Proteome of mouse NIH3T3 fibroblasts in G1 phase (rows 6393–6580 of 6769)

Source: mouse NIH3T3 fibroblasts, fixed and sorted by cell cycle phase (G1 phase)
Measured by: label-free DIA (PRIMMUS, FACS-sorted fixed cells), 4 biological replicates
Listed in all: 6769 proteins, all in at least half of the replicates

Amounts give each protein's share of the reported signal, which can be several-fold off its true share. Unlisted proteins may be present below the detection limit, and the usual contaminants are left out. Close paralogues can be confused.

6393. Stx2, Syntaxin-2 [Q00262]  3.8 ppm
6394. Qsox1, Sulfhydryl oxidase 1 [Q8BND5]  3.8 ppm
6395. Znf277, Zinc finger protein 277 [E9Q6D6]  3.7 ppm, found in 3 of 4
6396. Cbfa2t2, Protein CBFA2T2 [O70374]  3.7 ppm, found in 2 of 4
6397. Wwp1, NEDD4-like E3 ubiquitin-protein ligase WWP1 [Q8BZZ3]  3.7 ppm
6398. Fkrp, Ribitol 5-phosphate transferase FKRP [Q8CG64]  3.7 ppm, found in 2 of 4
6399. Lrrk1, Leucine-rich repeat serine/threonine-protein kinase 1 [Q3UHC2]  3.7 ppm
6400. Itga1, Integrin alpha-1 [Q3V3R4]  3.7 ppm, found in 2 of 4
6401. Tpcn1, Two pore calcium channel protein 1 [Q9EQJ0]  3.7 ppm
6402. Ndrg2, Protein NDRG2 [Q9QYG0]  3.7 ppm, found in 3 of 4
6403. Sh3rf1, E3 ubiquitin-protein ligase SH3RF1 [Q69ZI1]  3.7 ppm, found in 3 of 4
6404. Mtmr4, Phosphatidylinositol-3,5-bisphosphate 3-phosphatase MTMR4 [Q91XS1]  3.7 ppm
6405. Gca, Grancalcin [Q8VC88]  3.7 ppm, found in 3 of 4
6406. Rnf6, E3 ubiquitin-protein ligase RNF6 [Q9DBU5]  3.7 ppm
6407. Msh3, DNA mismatch repair protein Msh3 [P13705]  3.7 ppm, found in 3 of 4
6408. Aasdh, Beta-alanine-activating enzyme [Q80WC9]  3.7 ppm
6409. Rnf135, E3 ubiquitin-protein ligase RNF135 [Q9CWS1]  3.7 ppm
6410. Cenpk, Centromere protein K [Q9ESN5]  3.7 ppm
6411. Lsm10, U7 snRNA-associated Sm-like protein LSm10 [Q8QZX5]  3.6 ppm, found in 2 of 4
6412. Fam120c, Constitutive coactivator of PPAR-gamma-like protein 2 [Q8C3F2]  3.6 ppm
6413. Gen1, Flap endonuclease GEN homolog 1 [Q8BMI4]  3.6 ppm, found in 3 of 4
6414. Usp45, Ubiquitin carboxyl-terminal hydrolase 45 [Q8K387]  3.6 ppm, found in 3 of 4
6415. Ino80c, INO80 complex subunit C [Q8BHA0]  3.6 ppm
6416. Ppm1d, Protein phosphatase 1D [Q9QZ67]  3.6 ppm, found in 2 of 4
6417. Ap5b1, AP-5 complex subunit beta-1 [Q3TAP4]  3.6 ppm, found in 2 of 4
6418. Eif4ebp2, Eukaryotic translation initiation factor 4E-binding protein 2 [P70445]  3.6 ppm
6419. Dipk1a, Divergent protein kinase domain 1A [Q9D6I7]  3.6 ppm, found in 3 of 4
6420. Gorasp1, Golgi reassembly-stacking protein 1 [Q91X51]  3.6 ppm, found in 3 of 4
6421. Ice1, Little elongation complex subunit 1 [E9Q286]  3.6 ppm, found in 3 of 4
6422. Eola1, Protein EOLA1 [Q9D1F3]  3.6 ppm
6423. Ankib1, Ankyrin repeat and IBR domain-containing protein 1 [Q6ZPS6]  3.6 ppm
6424. Saraf, Store-operated calcium entry-associated regulatory factor [Q8R3Q0]  3.6 ppm, found in 2 of 4
6425. Fancl, E3 ubiquitin-protein ligase FANCL [Q9CR14]  3.5 ppm
6426. Nat9, Alpha/beta-tubulin-N-acetyltransferase 9 [Q3UG98]  3.5 ppm, found in 2 of 4
6427. Npat, Protein NPAT [Q8BMA5]  3.5 ppm
6428. Neurl4, Neuralized-like protein 4 [Q5NCX5]  3.5 ppm
6429. Plau, Urokinase-type plasminogen activator [P06869]  3.5 ppm, found in 3 of 4
6430. Ska3, SKA complex subunit 3 [Q8C263]  3.5 ppm
6431. Ctnnbip1, Beta-catenin-interacting protein 1 [Q9JJN6]  3.5 ppm, found in 2 of 4
6432. Eurl, Protein EURL homolog [Q9D7G4]  3.5 ppm, found in 2 of 4
6433. Mbd1, Methyl-CpG-binding domain protein 1 [Q9Z2E2]  3.5 ppm, found in 3 of 4
6434. Fbxo45, F-box/SPRY domain-containing protein 1 [Q8K3B1]  3.5 ppm
6435. Appbp2, Amyloid protein-binding protein 2 [Q9DAX9]  3.5 ppm, found in 2 of 4
6436. Usf1, Upstream stimulatory factor 1 [Q61069]  3.5 ppm, found in 2 of 4
6437. Ing1, Inhibitor of growth protein 1 [Q9QXV3]  3.5 ppm
6438. Mdm2, E3 ubiquitin-protein ligase Mdm2 [P23804]  3.5 ppm, found in 3 of 4
6439. Bcl3, B-cell lymphoma 3 protein homolog [Q9Z2F6]  3.4 ppm, found in 2 of 4
6440. Jmy, Junction-mediating and -regulatory protein [Q9QXM1]  3.4 ppm
6441. Nr2f6, Nuclear receptor subfamily 2 group F member 6 [P43136]  3.4 ppm, found in 2 of 4
6442. Sapcd2, Suppressor APC domain-containing protein 2 [Q9D818]  3.4 ppm
6443. Arhgap42, Rho GTPase-activating protein 42 [B2RQE8]  3.4 ppm
6444. Trmt13, tRNA:m(4)X modification enzyme TRM13 homolog [Q8BYH3]  3.4 ppm, found in 2 of 4
6445. Mplkip, M-phase-specific PLK1-interacting protein [Q9D011]  3.4 ppm, found in 3 of 4
6446. Pacs2, Phosphofurin acidic cluster sorting protein 2 [Q3V3Q7]  3.4 ppm
6447. Tubgcp5, Gamma-tubulin complex component 5 [Q8BKN5]  3.4 ppm
6448. Mtfr1, Mitochondrial fission regulator 1 [Q99MB2]  3.4 ppm, found in 2 of 4
6449. Tnik, Traf2 and NCK-interacting protein kinase [P83510]  3.4 ppm, found in 2 of 4
6450. Bicral, BRD4-interacting chromatin-remodeling complex-associated protein-like [Q8CHH5]  3.4 ppm, found in 2 of 4
6451. Ercc1, DNA excision repair protein ERCC-1 [P07903]  3.4 ppm, found in 3 of 4
6452. Ino80b, INO80 complex subunit B [Q99PT3]  3.4 ppm, found in 2 of 4
6453. Entpd5, Ectonucleoside triphosphate diphosphohydrolase 5 [Q9WUZ9]  3.4 ppm, found in 3 of 4
6454. Tap1, Antigen peptide transporter 1 [P21958]  3.4 ppm, found in 2 of 4
6455. Cdk19, Cyclin-dependent kinase 19 [Q8BWD8]  3.4 ppm
6456. Nckap5l, Nck-associated protein 5-like [Q6GQX2]  3.4 ppm
6457. Brca1, Breast cancer type 1 susceptibility protein homolog [P48754]  3.3 ppm, found in 3 of 4
6458. Yju2b, Probable splicing factor YJU2B [Q9D516]  3.3 ppm, found in 2 of 4
6459. Plekhg5, Pleckstrin homology domain-containing family G member 5 [Q66T02]  3.3 ppm, found in 3 of 4
6460. Jade1, Protein Jade-1 [Q6ZPI0]  3.3 ppm
6461. Hacd2, Very-long-chain (3R)-3-hydroxyacyl-CoA dehydratase 2 [Q9D3B1]  3.3 ppm, found in 2 of 4
6462. Atg13, Autophagy-related protein 13 [Q91YI1]  3.3 ppm, found in 3 of 4
6463. Rad54b, DNA repair and recombination protein RAD54B [Q6PFE3]  3.3 ppm, found in 3 of 4
6464. Pot1, Protection of telomeres protein 1 [Q91WC1]  3.3 ppm
6465. Mtnd5, NADH-ubiquinone oxidoreductase chain 5 [P03921]  3.3 ppm, found in 2 of 4
6466. Hint2, Adenosine 5'-monophosphoramidase HINT2 [Q9D0S9]  3.3 ppm, found in 2 of 4
6467. Jade3, Protein Jade-3 [Q6IE82]  3.3 ppm, found in 3 of 4
6468. Bnip3l, BCL2/adenovirus E1B 19 kDa protein-interacting protein 3-like [Q9Z2F7]  3.3 ppm
6469. Clec16a, Protein CLEC16A [Q80U30]  3.3 ppm
6470. Rhpn2, Rhophilin-2 [Q8BWR8]  3.3 ppm
6471. Mknk1, MAP kinase-interacting serine/threonine-protein kinase 1 [O08605]  3.3 ppm, found in 3 of 4
6472. Iba57, Iron-sulfur cluster assembly factor IBA57, mitochondrial [Q8CAK1]  3.3 ppm, found in 2 of 4
6473. Rnaseh1, Ribonuclease H1 [O70338]  3.3 ppm, found in 2 of 4
6474. Amd2/Amd1, S-adenosylmethionine decarboxylase proenzyme 2 [D3Z6H8]  3.3 ppm, found in 3 of 4
6475. Fundc1, FUN14 domain-containing protein 1 [Q9DB70]  3.3 ppm, found in 2 of 4
6476. Rfk, Riboflavin kinase [Q8CFV9]  3.3 ppm, found in 2 of 4
6477. Fbxo21, F-box only protein 21 [Q8VDH1]  3.3 ppm, found in 3 of 4
6478. Epn3, Epsin-3 [Q91W69]  3.3 ppm
6479. Nav3, Neuron navigator 3 [Q80TN7]  3.2 ppm
6480. Dmac2l, ATP synthase subunit s, mitochondrial [Q9CRA7]  3.2 ppm
6481. Manbal, Protein MANBAL [Q9D8X0]  3.2 ppm
6482. Znrf2, E3 ubiquitin-protein ligase ZNRF2 [Q71FD5]  3.2 ppm, found in 3 of 4
6483. Abcc5, ATP-binding cassette sub-family C member 5 [Q9R1X5]  3.2 ppm, found in 3 of 4
6484. Ift80, Intraflagellar transport protein 80 homolog [Q8K057]  3.2 ppm
6485. Noct, Nocturnin [O35710]  3.2 ppm, found in 2 of 4
6486. Tgfbr2, TGF-beta receptor type-2 [Q62312]  3.1 ppm, found in 2 of 4
6487. Pfkfb4, 6-phosphofructo-2-kinase/fructose-2,6-bisphosphatase 4 [Q6DTY7]  3.1 ppm, found in 3 of 4
6488. Patj, InaD-like protein [Q63ZW7]  3.1 ppm, found in 2 of 4
6489. Khnyn, Protein KHNYN [Q80U38]  3.1 ppm
6490. Dclk2, Serine/threonine-protein kinase DCLK2 [Q6PGN3]  3.1 ppm, found in 3 of 4
6491. Foxred1, FAD-dependent oxidoreductase domain-containing protein 1 [Q3TQB2]  3.1 ppm, found in 2 of 4
6492. Ip6k1, Inositol hexakisphosphate kinase 1 [Q6PD10]  3.1 ppm, found in 3 of 4
6493. Chd6, Chromodomain-helicase-DNA-binding protein 6 [A3KFM7]  3.1 ppm
6494. Ccdc71, Coiled-coil domain-containing protein 71 [Q8VEG0]  3.1 ppm, found in 3 of 4
6495. Q922M7, Ashwin  3.1 ppm, found in 2 of 4
6496. Sh2b1, SH2B adapter protein 1 [Q91ZM2]  3.1 ppm, found in 2 of 4
6497. Tti1, TELO2-interacting protein 1 homolog [Q91V83]  3 ppm
6498. Rnf220, E3 ubiquitin-protein ligase Rnf220 [Q6PDX6]  3 ppm, found in 2 of 4
6499. Bicra, BRD4-interacting chromatin-remodeling complex-associated protein [F8VPZ9]  3 ppm, found in 3 of 4
6500. Rpusd3, Mitochondrial mRNA pseudouridine synthase Rpusd3 [Q14AI6]  3 ppm
6501. Ift88, Intraflagellar transport protein 88 homolog [Q61371]  3 ppm, found in 3 of 4
6502. Maf1, Repressor of RNA polymerase III transcription MAF1 homolog [Q9D0U6]  3 ppm
6503. Spred1, Sprouty-related, EVH1 domain-containing protein 1 [Q924S8]  3 ppm
6504. Unc5b, Netrin receptor UNC5B [Q8K1S3]  3 ppm, found in 2 of 4
6505. Dhtkd1, 2-oxoadipate dehydrogenase complex component E1 [A2ATU0]  3 ppm
6506. Cntln, Centlein [A2AM05]  3 ppm, found in 3 of 4
6507. Ube2q2, Ubiquitin-conjugating enzyme E2 Q2 [Q8K2Z8]  3 ppm
6508. Znf787, Zinc finger protein 787 [Q8BIF9]  3 ppm
6509. Sox9, Transcription factor SOX-9 [Q04887]  3 ppm, found in 3 of 4
6510. Ccnd2, G1/S-specific cyclin-D2 [P30280]  3 ppm
6511. Ung, Uracil-DNA glycosylase [P97931]  3 ppm, found in 2 of 4
6512. Sbno2, Protein strawberry notch homolog 2 [Q7TNB8]  3 ppm, found in 2 of 4
6513. Slc25a46, Mitochondrial outer membrane protein SLC25A46 [Q9CQS4]  3 ppm
6514. Supt20h, Transcription factor SPT20 homolog [Q7TT00]  3 ppm, found in 2 of 4
6515. Zdhhc8, Palmitoyltransferase ZDHHC8 [Q5Y5T5]  3 ppm, found in 3 of 4
6516. Tada2a, Transcriptional adapter 2-alpha [Q8CHV6]  3 ppm, found in 3 of 4
6517. Ap3s2, AP-3 complex subunit sigma-2 [Q8BSZ2]  3 ppm, found in 2 of 4
6518. Cenpb, Major centromere autoantigen B [P27790]  2.9 ppm, found in 3 of 4
6519. B4galnt1, Beta-1,4 N-acetylgalactosaminyltransferase 1 [Q09200]  2.9 ppm, found in 2 of 4
6520. Cep350, Centrosome-associated protein 350 [E9Q309]  2.9 ppm, found in 3 of 4
6521. Fahd1, Oxaloacetate tautomerase FAHD1, mitochondrial [Q8R0F8]  2.9 ppm, found in 2 of 4
6522. Usp54, Ubiquitin carboxyl-terminal hydrolase 54 [Q8BL06]  2.9 ppm
6523. Osbpl2, Oxysterol-binding protein-related protein 2 [Q8BX94]  2.9 ppm
6524. Btbd1, BTB/POZ domain-containing protein 1 [P58544]  2.9 ppm, found in 3 of 4
6525. Dolpp1, Dolichyldiphosphatase 1 [Q9JMF7]  2.9 ppm, found in 3 of 4
6526. Fastkd3, FAST kinase domain-containing protein 3, mitochondrial [Q8BSN9]  2.8 ppm, found in 3 of 4
6527. Ankrd44, Serine/threonine-protein phosphatase 6 regulatory ankyrin repeat subunit B [B2RXR6]  2.8 ppm, found in 2 of 4
6528. Stk25, Serine/threonine-protein kinase 25 [Q9Z2W1]  2.8 ppm, found in 2 of 4
6529. Myo5b, Unconventional myosin-Vb [P21271]  2.8 ppm, found in 3 of 4
6530. Gmip, GEM-interacting protein [Q6PGG2]  2.8 ppm, found in 3 of 4
6531. Myo9a, Unconventional myosin-IXa [Q8C170]  2.8 ppm
6532. Engase, Cytosolic endo-beta-N-acetylglucosaminidase [Q8BX80]  2.8 ppm, found in 2 of 4
6533. Arvcf, Splicing regulator ARVCF [P98203]  2.8 ppm, found in 3 of 4
6534. Rab3d, Ras-related protein Rab-3D [P35276]  2.8 ppm, found in 2 of 4
6535. Nek1, Serine/threonine-protein kinase Nek1 [P51954]  2.8 ppm, found in 3 of 4
6536. Ube2e2, Ubiquitin-conjugating enzyme E2 E2 [Q91W82]  2.8 ppm
6537. Dmwd, Dystrophia myotonica WD repeat-containing protein [Q08274]  2.8 ppm
6538. Bcor, BCL-6 corepressor [Q8CGN4]  2.8 ppm, found in 2 of 4
6539. Srd5a3, Polyprenal reductase [Q9WUP4]  2.8 ppm
6540. Mastl, Serine/threonine-protein kinase greatwall [Q8C0P0]  2.8 ppm, found in 2 of 4
6541. Trit1, tRNA dimethylallyltransferase [Q80UN9]  2.8 ppm, found in 2 of 4
6542. Tnrc18, Trinucleotide repeat-containing gene 18 protein [Q80WC3]  2.7 ppm, found in 3 of 4
6543. Hjurp, Holliday junction recognition protein [Q6PG16]  2.7 ppm, found in 2 of 4
6544. Zfp62, Zinc finger protein 62 [Q8C827]  2.7 ppm
6545. Tmub1, Transmembrane and ubiquitin-like domain-containing protein 1 [Q9JMG3]  2.7 ppm, found in 2 of 4
6546. Chac2, Putative glutathione-specific gamma-glutamylcyclotransferase 2 [Q9CQG1]  2.7 ppm, found in 2 of 4
6547. Arrb1, Beta-arrestin-1 [Q8BWG8]  2.7 ppm
6548. Tfcp2, Alpha-globin transcription factor CP2 [Q9ERA0]  2.7 ppm
6549. Iqgap2, Ras GTPase-activating-like protein IQGAP2 [Q3UQ44]  2.7 ppm, found in 2 of 4
6550. Dhdds, Dehydrodolichyl diphosphate synthase complex subunit Dhdds [Q99KU1]  2.7 ppm, found in 2 of 4
6551. Naa38, N-alpha-acetyltransferase 38, NatC auxiliary subunit [Q9D2U5]  2.7 ppm, found in 2 of 4
6552. Tmem134, Transmembrane protein 134 [Q8R0J4]  2.7 ppm, found in 3 of 4
6553. Rmnd1, Required for meiotic nuclear division protein 1 homolog [Q8CI78]  2.7 ppm, found in 2 of 4
6554. Pwwp2a, PWWP domain-containing protein 2A [Q69Z61]  2.7 ppm
6555. Gtpbp3, 5-taurinomethyluridine-[tRNA] synthase subunit GTPB3, mitochondrial [Q923K4]  2.6 ppm, found in 2 of 4
6556. Znf48, Zinc finger protein 48 [Q3US17]  2.6 ppm, found in 2 of 4
6557. Galnt3, Polypeptide N-acetylgalactosaminyltransferase 3 [P70419]  2.6 ppm, found in 2 of 4
6558. Pcnx3, Pecanex-like protein 3 [Q8VI59]  2.6 ppm
6559. Rttn, Rotatin [Q8R4Y8]  2.6 ppm, found in 2 of 4
6560. Zbtb33, Transcriptional regulator Kaiso [Q8BN78]  2.6 ppm, found in 3 of 4
6561. Setd6, N-lysine methyltransferase SETD6 [Q9CWY3]  2.6 ppm, found in 2 of 4
6562. Edrf1, Erythroid differentiation-related factor 1 [Q6GQV7]  2.6 ppm
6563. Kalrn, Kalirin [A2CG49]  2.6 ppm, found in 2 of 4
6564. Slc20a2, Sodium-dependent phosphate transporter 2 [Q80UP8]  2.6 ppm, found in 2 of 4
6565. Bora, Protein aurora borealis [Q8BS90]  2.6 ppm, found in 2 of 4
6566. Ndor1, NADPH-dependent diflavin oxidoreductase 1 [A2AI05]  2.6 ppm, found in 2 of 4
6567. Pdcd7, Programmed cell death protein 7 [Q9WTY1]  2.6 ppm, found in 2 of 4
6568. Lztr1, Leucine-zipper-like transcriptional regulator 1 [Q9CQ33]  2.6 ppm, found in 2 of 4
6569. Slx4, Structure-specific endonuclease subunit SLX4 [Q6P1D7]  2.6 ppm
6570. Senp5, Sentrin-specific protease 5 [Q6NXL6]  2.6 ppm
6571. Egfr, Epidermal growth factor receptor [Q01279]  2.5 ppm, found in 2 of 4
6572. Rmi1, RecQ-mediated genome instability protein 1 [Q9D4G9]  2.5 ppm, found in 3 of 4
6573. Snx10, Sorting nexin-10 [Q9CWT3]  2.5 ppm, found in 3 of 4
6574. Zdhhc3, Palmitoyltransferase ZDHHC3 [Q8R173]  2.5 ppm, found in 2 of 4
6575. Tank, TRAF family member-associated NF-kappa-B activator [P70347]  2.5 ppm, found in 2 of 4
6576. Zbtb45, Zinc finger and BTB domain-containing protein 45 [Q52KG4]  2.5 ppm, found in 2 of 4
6577. Ptov1, Prostate tumor-overexpressed gene 1 protein homolog [Q91VU8]  2.5 ppm, found in 2 of 4
6578. Ttc7a, Tetratricopeptide repeat protein 7A [Q8BGB2]  2.5 ppm, found in 2 of 4
6579. Ociad2, OCIA domain-containing protein 2 [Q9D8W7]  2.5 ppm, found in 3 of 4
6580. Bnc2, Zinc finger protein basonuclin-2 [Q8BMQ3]  2.5 ppm